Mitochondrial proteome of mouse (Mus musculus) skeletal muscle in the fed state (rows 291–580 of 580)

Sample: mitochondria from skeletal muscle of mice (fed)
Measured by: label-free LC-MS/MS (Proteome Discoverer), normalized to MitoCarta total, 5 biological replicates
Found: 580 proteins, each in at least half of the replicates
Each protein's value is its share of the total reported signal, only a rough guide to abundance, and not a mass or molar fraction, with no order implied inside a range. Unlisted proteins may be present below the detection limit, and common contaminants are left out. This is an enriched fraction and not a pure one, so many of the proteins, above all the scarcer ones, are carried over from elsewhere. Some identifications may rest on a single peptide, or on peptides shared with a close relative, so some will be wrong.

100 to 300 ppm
Akr7a2 [Q8CG76]
Bckdhb [Q6P3A8]
Coa7 [Q921H9]
Cox17 [P56394]
Cyb5b [Q9CQX2]
Dhodh [O35435]
Gstz1 [Q9WVL0]
Kyat3 [Q71RI9]
Lypla1 [P97823]
Mcu [Q3UMR5]
Mrpl13 [Q9D1P0]
Mrpl37 [Q921S7]
Mrps22 [Q9CXW2]
Msrb2 [Q78J03]
Oxnad1 [Q8VE38]
Sirt5 [Q8K2C6]
Sod1 [P08228]

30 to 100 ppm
Acsf3 [Q3URE1]
Adhfe1 [Q8R0N6]
Ak4 [Q9WUR9]
Amacr [O09174]
Atpaf1 [Q811I0]
Bcs1l [Q9CZP5]
Cat [P24270]
Clpb [Q60649]
Clpx [Q9JHS4]
Coa3 [Q9D2R6]
Cox8b [P48772]
Cpox [P36552]
Cyb5r3 [Q9DCN2]
Dap3 [Q9ER88]
Dnajc19 [Q9CQV7]
Ecsit [Q9QZH6]
Fam136a [Q9CR98]
Fam210a [Q8BGY7]
Fis1 [Q9CQ92]
Fxn [O35943]
Gadd45gip1 [Q9CR59]
Gcat [O88986]
Gcsh [Q91WK5]
Gfer [P56213]
Ghitm [Q91VC9]
Glrx2 [Q923X4]
Gls [D3Z7P3]
Gpx4 [O70325]
Grhpr [Q91Z53]
Hdhd5 [Q91WM2]
Hscb [Q8K3A0]
Hsd17b4 [P51660]
Htra2 [Q9JIY5]
Isca1 [Q9D924]
Isca2 [Q9DCB8]
Isoc2a [P85094]
Lactb [Q9EP89]
Lars2 [Q8VDC0]
Lyrm4 [Q8K215]
Maip1 [Q8BHE8]
Mcat [Q8R3F5]
Mfn1 [Q811U4]
Micos10 [Q7TNS2]
Mipep [A6H611]
Mix23 [Q8R3Q6]
Mlycd [Q99J39]
Mrpl1 [Q99N96]
Mrpl10 [Q3TBW2]
Mrpl15 [Q9CPR5]
Mrpl16 [Q99N93]
Mrpl22 [Q8BU88]
Mrpl23 [O35972]
Mrpl28 [Q9D1B9]
Mrpl39 [Q9JKF7]
Mrpl45 [Q9D0Q7]
Mrpl46 [Q9EQI8]
Mrpl48 [Q8JZS9]
Mrpl50 [Q8VDT9]
Mrpl9 [Q99N94]
Mrps15 [Q9DC71]
Mrps18a [Q99N85]
Mrps23 [Q8VE22]
Mrps27 [Q8BK72]
Mrps28 [Q9CY16]
Mrps30 [Q9D0G0]
Mrps31 [Q61733]
Mrps34 [Q9JIK9]
Mrps35 [Q8BJZ4]
Mrps5 [Q99N87]
Mrps7 [Q80X85]
Mrps9 [Q9D7N3]
Mrrf [Q9D6S7]
Mtco1 [P00397]
Mtfp1 [Q9CRB8]
Mtif2 [Q91YJ5]
Mtnd1 [P03888]
Mtnd4 [P03911]
Mtx2 [O88441]
Nadk2 [Q8C5H8]
Ndufa1 [O35683]
Ndufaf1 [Q9CWX2]
Ndufaf2 [Q59J78]
Ndufaf3 [Q9JKL4]
Ndufaf4 [Q9D1H6]
Ndufaf5 [A2APY7]
Nfu1 [Q9QZ23]
Nmnat3 [Q99JR6]
Ociad1 [Q9CRD0]
Opa3 [Q505D7]
Pam16 [Q9CQV1]
Park7 [Q99LX0]
Pdk1 [Q8BFP9]
Pgam5 [Q8BX10]
Plpbp [Q9Z2Y8]
Pnpt1 [Q8K1R3]
Ptcd3 [Q14C51]
Ptrh2 [Q8R2Y8]
Qrsl1 [Q9CZN8]
Rdh14 [Q9ERI6]
Romo1 [P60603]
Rpl10a [P53026]
Rps15a [P62245]
Sccpdh [Q8R127]
Scp2 [P32020]
Sdhd [Q9CXV1]
Slc25a31 [Q3V132]
Stoml2 [Q99JB2]
Synj2bp [Q9D6K5]
Tefm [Q5SSK3]
Timm10 [P62073]
Timm50 [Q9D880]
Timm8a1 [Q9WVA2]
Timm8b [P62077]
Tmem11 [Q8BK08]
Tmem143 [Q8VD26]
Tmem65 [Q4VAE3]
Tomm22 [Q9CPQ3]
Tomm40 [Q9QYA2]
Ucp3 [P56501]
Uqcc1 [Q9CWU6]
Uqcc2 [Q9CQY6]

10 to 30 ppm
Acaa1a [Q921H8]
Acox1 [Q9R0H0]
Adck1 [Q9D0L4]
Agk [Q9ESW4]
Akr1b7 [P21300]
Aldh1l2 [Q8K009]
Aldh7a1 [Q9DBF1]
Atp5if1 [O35143]
Bola1 [Q9D8S9]
Cars2 [Q8BYM8]
Ccdc127 [Q3TC33]
Ccdc51 [Q3URS9]
Ccdc90b [Q8C3X2]
Chchd1 [Q9CQA6]
Chchd4 [Q8VEA4]
Chchd5 [Q9CQP3]
Chchd7 [Q8K2Q5]
Cmc1 [Q9CPZ8]
Cmc2 [Q8K199]
Coa6 [Q8BGD8]
Coq10b [Q3THF9]
Cox19 [Q8K0C8]
Cox20 [Q9D7J4]
Cox7a2l [Q61387]
Dguok [Q9QX60]
Dmac2l [Q9CRA7]
Ears2 [Q9CXJ1]
Echdc2 [Q3TLP5]
Echdc3 [Q9D7J9]
Fdx2 [Q9CPW2]
Fmc1 [Q9CR13]
Gatb [Q99JT1]
Gatc [Q8CBY0]
Glod4 [Q9CPV4]
Gsr [P47791]
Guf1 [Q8C3X4]
Hagh [Q99KB8]
Hars2 [Q99KK9]
Hccs [P53702]
Lias [Q99M04]
Lyrm7 [Q9DA03]
Mdh1 [P14152]
Metap1d [Q9CPW9]
Mfn2 [Q80U63]
Mgst1 [Q91VS7]
Mrpl14 [Q9D1I6]
Mrpl17 [Q9D8P4]
Mrpl18 [Q9CQL5]
Mrpl19 [Q9D338]
Mrpl20 [Q9CQL4]
Mrpl21 [Q9D1N9]
Mrpl24 [Q9CQ06]
Mrpl27 [Q99N92]
Mrpl3 [Q99N95]
Mrpl30 [Q9D7N6]
Mrpl38 [Q8K2M0]
Mrpl4 [Q9DCU6]
Mrpl40 [Q9Z2Q5]
Mrpl43 [Q99N89]
Mrpl44 [Q9CY73]
Mrpl49 [Q9CQ40]
Mrpl53 [Q9D1H8]
Mrpl58 [Q8R035]
Mrps10 [Q80ZK0]
Mrps11 [Q9DCA2]
Mrps12 [O35680]
Mrps16 [Q9CPX7]
Mrps17 [Q9CQE3]
Mrps2 [Q924T2]
Mrps21 [P58059]
Mrps25 [Q9D125]
Mrps26 [Q80ZS3]
Mrps6 [P58064]
Msra [Q9D6Y7]
mt-Co3 [P00416]
Mterf2 [Q8BKY8]
Ndufaf6 [A2AIL4]
Ndufaf8 [A2AMZ4]
Oma1 [Q9D8H7]
Oxa1l [Q8BGA9]
Pdha2 [P35487]
Poldip2 [Q91VA6]
Ppox [P51175]
Ptpmt1 [Q66GT5]
Pyurf [Q9D1C3]
Rdh13 [Q8CEE7]
Rexo2 [Q9D8S4]
Sars2 [Q9JJL8]
Sco1 [Q5SUC9]
Sdhaf2 [Q8C6I2]
Slc25a22 [Q9D6M3]
Slc25a42 [Q8R0Y8]
Slc30a9 [Q5IRJ6]
Spg7 [Q3ULF4]
Spr [Q64105]
Surf1 [P09925]
Timm10b [Q9WV96]
Timm23 [Q9WTQ8]
Timmdc1 [Q8BUY5]
Tmem126a [Q9D8Y1]
Tomm5 [B1AXP6]
Wars2 [Q9CYK1]
Yars2 [Q8BYL4]

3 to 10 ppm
Acyp2 [P56375]
Chchd6 [Q91VN4]
Coq4 [Q8BGB8]
Cox7b [P56393]
Cryz [P47199]
Dbi [P31786]
Dnajc28 [Q8VCE1]
Fdxr [Q61578]
Grsf1 [Q8C5Q4]
Hint3 [Q9CPS6]
Mars2 [Q499X9]
Mcur1 [Q9CXD6]
Mocs1 [Q5RKZ7]
Mrpl42 [Q9CPV3]
Mrpl47 [Q8K2Y7]
Mrpl55 [Q9CZ83]
Mrpl57 [Q9CQF8]
Mrps14 [Q9CR88]
Mrps18b [Q99N84]
mt-Nd3 [P03899]
Mul1 [Q8VCM5]
Ndufaf7 [Q9CWG8]
Nit1 [Q8VDK1]
Nudt8 [Q9CR24]
Nudt9 [Q8BVU5]
Rhot1 [Q8BG51]
Sdhaf1 [Q3U276]
Sdhaf4 [Q8BTE0]
Serac1 [Q3U213]
Sirt3 [Q8R104]
Supv3l1 [Q80YD1]
Tamm41 [Q3TUH1]
Tars2 [Q3UQ84]
Tbrg4 [Q91YM4]
Thnsl1 [Q8BH55]
Tmlhe [Q91ZE0]
Trmu [Q9DAT5]
Uqcc4 [Q6RUT7]
Yme1l1 [O88967]

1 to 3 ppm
Cyb5a [P56395]
Flad1 [Q8R123]
Mrpl52 [Q9D0Y8]
Pnpla8 [Q8K1N1]
Prodh [Q9WU79]
Sco2 [Q8VCL2]

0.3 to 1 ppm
Afg3l1 [Q920A7]
Dars2 [Q8BIP0]
Fars2 [Q99M01]
Slc16a1 [P53986]